Mus musculus Utp14b – U3 small nucleolar RNA-associated protein 14 homolog B

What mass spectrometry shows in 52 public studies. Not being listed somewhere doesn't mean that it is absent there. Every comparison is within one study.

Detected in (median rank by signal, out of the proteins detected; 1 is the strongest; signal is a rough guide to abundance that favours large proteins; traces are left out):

IMG microglial cells [#2400 of 8300 (1 study)]
T cells [#2300 of 7400 (1 study)]
embryo [#2100 of 5700 (1 study)]
mIMCD3 cells [#2300 of 5400 (1 study)]
CGR8 cells [#2600 of 6000 (1 study)]
BMA3.1A7 cells [#2500 of 5500 (1 study)]
head [#2800 of 5800 (1 study)]
gastruloids [#2700 of 5000 (1 study)]
BV-2 cells [#3000 of 6100 (2 studies, 1600 to 4300)]
Th17 cells [#2100 of 3100 (1 study)]
Hepa 1-6 cells [#2600 of 4500 (1 study)]
thymus [#3500 of 8000 (1 study)]
spermatogonia [#3600 of 7300 (1 study)]
NIH-3T3 cells [#3400 of 6200 (2 studies, 3000 to 3700)]
colon [#4300 of 9400 (2 studies, 2400 to 6200)]
E0771 cells [#3600 of 6000 (1 study)]
embryonic stem cells [#3900 of 6800 (9 studies, middle half 3100 to 4100)]
spermatocytes [#4000 of 7000 (1 study)]
testis [#4900 of 9600 (2 studies)]
ML-1 cells [#4400 of 7100 (1 study)]
embryonic fibroblasts [#4200 of 6400 (1 study)]
CD8+ T cells [#4400 of 6700 (2 studies, 3700 to 5000)]
Th2 cells [#4600 of 7100 (1 study)]
pluripotent stem cells [#4600 of 7000 (1 study)]
round spermatids [#4800 of 7000 (1 study)]
hepatoma cells [#5700 of 8600 (1 study)]

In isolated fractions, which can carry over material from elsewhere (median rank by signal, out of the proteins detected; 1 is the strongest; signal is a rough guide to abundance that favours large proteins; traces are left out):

embryonic stem cells, chromatin [#1200 of 5700 (2 studies, 790 to 1600)]

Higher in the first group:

primary B cells from mouse lymph nodes, activated in culture | LPS + IL-4 stimulation vs naive | quantified only in LPS + IL-4 (n=3)
primary B cells from mouse lymph nodes | activated vs naive | quantified only in Activated control (n=3)
CD19+ B cells sorted from lymph nodes of adult C57BL/6 mice | LPS and IL-4 (24 h) vs naive | quantified only in LPS + IL-4 (n=3)
B cells purified from lymph nodes of adult C57BL/6 mice | anti-CD40 + IL-4 (40 h) vs naive | quantified only in CD40 + IL-4 (n=3)
B cells purified from lymph nodes of adult C57BL/6 mice | anti-IgM + anti-CD40 (40 h) vs naive | quantified only in IgM + CD40 (n=3)
B cells purified from lymph nodes of adult C57BL/6 mice | anti-IgM + anti-CD40 + IL-4 (40 h) vs naive | quantified only in IgM + CD40 + IL-4 (n=3)
B cells purified from lymph nodes of adult C57BL/6 mice | anti-IgM + IL-4 (40 h) vs naive | quantified only in IgM + IL-4 (n=3)
activated OT-1 CD8 T cells expanded in culture from mouse lymph nodes, fixed and sorted by cell cycle phase | late G1 (high phospho-Rb) vs G0/early G1 (low phospho-Rb) | 1.5× (n=3)
CD8+ T cells from wild-type mice | CD3/CD28 stimulation for 48 h vs not stimulated, Foxk1 knockout | quantified only in KO 48 h (n=4)
mouse embryonic fibroblasts and early iPSC colonies during reprogramming with Yamanaka factors | CYLD-deficient vs wild-type, day 4 of reprogramming | 1.5× (n=3)
mouse embryonic fibroblasts and early iPSC colonies during reprogramming with Yamanaka factors | day 3 vs day 0 of reprogramming, wild-type | 2× (n=3)
mouse embryonic fibroblasts and early iPSC colonies during reprogramming with Yamanaka factors | day 3 vs day 0 of reprogramming, CYLD-deficient | 1.7× (n=3)
mouse embryonic stem cells (E14TG2a) differentiated towards epiblast-like cells | 72 h of epiblast-like cell induction vs untreated | 1.6× (n=4)
epiblast-like cells differentiated for 48 h from mouse J1 embryonic stem cells vs naive mouse J1 embryonic stem cells cultured in 2i/LIF | epiblast-like cells (48 h differentiation) vs naive embryonic stem cells, both wild type | 2.6× (n=3)
mouse embryonic stem cell-derived gastruloids | 72 h vs 0 h | 2.1× (n=3)
mouse embryonic stem cell-derived gastruloids | 96 h vs 0 h | 1.7× (n=3)
mouse NIH 3T3 fibroblasts | 10% vs 1% fetal calf serum (48 h) | 6.5× (n=3)

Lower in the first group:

primary B cells from mouse lymph nodes, activated in culture | rapamycin vs no rapamycin, both with anti-IgM + anti-CD40 + IL-4 | 8.7× (n=3)
cultured Kras-driven mouse cancer cells (PMXS vector control line) | 24 h starvation vs untreated | 1.5× (n=3)
EpCAM+ colonic epithelial cells sorted from distal colon of C57BL/6 mice | C. rodentium-attached vs non-attached cells, wild-type infection at 6 dpi | 1.4× (n=3)
in vitro activated cytotoxic T lymphocytes from mouse, maintained in IL-2 | Usp30 knockout vs wild type, IL-2 maintained | 2.7× (n=4)
in vitro activated cytotoxic T lymphocytes from mouse, maintained in IL-2 | Usp30 knockout vs wild type, both restimulated with anti-CD3 for 4.5 h | 2.2× (n=4)
mouse EPP2 pancreatic cancer cells with doxycycline-induced Cas9 | Ctu1 knockout vs control, both with 50 nM rapamycin | 1.7× (n=5)
mouse EPP2 pancreatic cancer cells with doxycycline-induced Cas9 | Elp3 knockout vs control, both with 50 nM rapamycin | 1.5× (n=5)
mouse EPP2 pancreatic cancer cells with doxycycline-induced Cas9 | 50 nM rapamycin (40 h) vs DMSO in Ctu1 knockout cells | 1.6× (n=5)
allograft tumors of mouse melanoma cells grown in C57BL/6 mice | Ndufs4 knockout vs non-targeting control | 1.7× (n=4)
murine T cells | hypoxia vs normoxia, wild type | 1.6× (n=4)

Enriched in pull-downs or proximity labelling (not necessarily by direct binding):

anti-HA pull-downs from mouse B3 pre-B cells | HA-IKZF1 wild-type pull-down vs control cells pull-down | 27× (n=3)

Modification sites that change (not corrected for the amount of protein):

S402 phosphorylation (Q6EJB6): mouse embryonic stem cells (E14TG2a) differentiated towards epiblast-like cells | 72 h of epiblast-like cell induction vs untreated | 2.8× higher (n=4)
S402 and/or S403 and/or S405 phosphorylation (Q6EJB6): mouse Ba/F3 pro-B cells expressing JAK2 | JAK2 V617F vs wild-type JAK2, both untreated | 3.1× higher (n=4)
S403 and/or S405 phosphorylation (Q6EJB6): mouse embryonic stem cells (E14TG2a) differentiated towards epiblast-like cells | 72 h of epiblast-like cell induction vs untreated | 2.7× higher (n=4)
S443 phosphorylation (Q6EJB6): mouse 3T3-L1 adipocytes differentiated in culture | chronic insulin vs untreated, both insulin-stimulated | 2.9× higher (n=4)
S443 phosphorylation (Q6EJB6): mouse Ba/F3 pro-B cells expressing JAK2 | JAK2 V617F vs wild-type JAK2, both untreated | quantified only in V617F untreated (n=4)
S443 phosphorylation (Q6EJB6): mouse embryonic stem cells grown in SILAC medium | etoposide (0.5 µM, 4 h) vs untreated | 2.1× lower (n=2)
S445 phosphorylation (Q6EJB6): mouse 3T3-L1 adipocytes differentiated in culture | chronic insulin vs untreated, both insulin-stimulated | 2.9× higher (n=4)
S445 phosphorylation (Q6EJB6): mouse embryonic stem cells grown in SILAC medium | cisplatin (5 µM, 4 h) vs untreated | 1.7× higher (n=6)
S445 phosphorylation (Q6EJB6): mouse embryonic stem cells grown in SILAC medium | etoposide (0.5 µM, 4 h) vs untreated | 7.5× higher (n=2)
S554 phosphorylation (Q6EJB6): mouse 3T3-L1 adipocytes differentiated in culture | chronic insulin vs untreated, both insulin-stimulated | 4.4× higher (n=4)
S554 phosphorylation (Q6EJB6): mouse 3T3-L1 adipocytes differentiated in culture | dexamethasone vs untreated, both unstimulated | 2× lower (n=4)
S554 phosphorylation (Q6EJB6): mouse Ba/F3 pro-B cells expressing JAK2 | JAK2 V617F vs wild-type JAK2, both untreated | 2× higher (n=4)
S554 phosphorylation (Q6EJB6): mouse Ba/F3 pro-B cells expressing JAK2 V617F | MEK inhibitor vs DMSO | quantified only in DMSO (n=4)
S554 phosphorylation (Q6EJB6): mouse embryonic stem cells grown in SILAC medium | etoposide (0.5 µM, 4 h) vs untreated | 1.7× lower (n=2)
S554 phosphorylation (Q6EJB6): Erk1-knockout, Erk2-null mouse embryonic stem cells expressing analogue-sensitive Erk2 Q103A and inducible cRAF-ErT2 | 4OHT induction of cRAF-ErT2 (2 h) vs non-induced, both with DMSO | 1.4× lower (n=3)
T440 phosphorylation (Q6EJB6): mouse Ba/F3 pro-B cells expressing JAK2 | JAK2 V617F vs wild-type JAK2, both untreated | quantified only in V617F untreated (n=4)
T440 phosphorylation (Q6EJB6): mouse embryonic stem cells grown in SILAC medium | etoposide (0.5 µM, 4 h) vs untreated | 2.2× lower (n=2)